Activator of HSP90 ATPase activity 1 (AHSA1) in Gallus gallus

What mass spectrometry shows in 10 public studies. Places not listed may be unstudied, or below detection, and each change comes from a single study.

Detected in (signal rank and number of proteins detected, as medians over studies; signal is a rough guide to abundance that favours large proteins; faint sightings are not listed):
• midbrain [#490 of 5800 (1 study)]
• DT40 cells [#610 of 5100 (2 studies, 390 to 830)]
• brain [#910 of 6300 (1 study)]
• chondrogenic micromass culture [#950 of 5900 (1 study)]
• bursa of Fabricius (Gallus gallus with Reticuloendotheliosis virus) [#980 of 5600 (1 study)]
• breast muscle [#530 of 1300 (1 study)]
• embryonic fibroblasts [#740 of 2300 (1 study)]
• liver [#1400 of 5300 (1 study)]

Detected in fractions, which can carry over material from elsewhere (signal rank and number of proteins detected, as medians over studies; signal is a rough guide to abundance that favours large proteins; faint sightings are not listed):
• DT40 cells, chromatin [#980 of 4200 (1 study)]

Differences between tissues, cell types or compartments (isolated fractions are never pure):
• migrasomes (collagen) vs cell body, in Gallus gallus embryo cells: 1.6× lower (n=3)
• migrasomes (trypsin) vs cell body, in Gallus gallus embryo cells: 1.6× lower (n=2)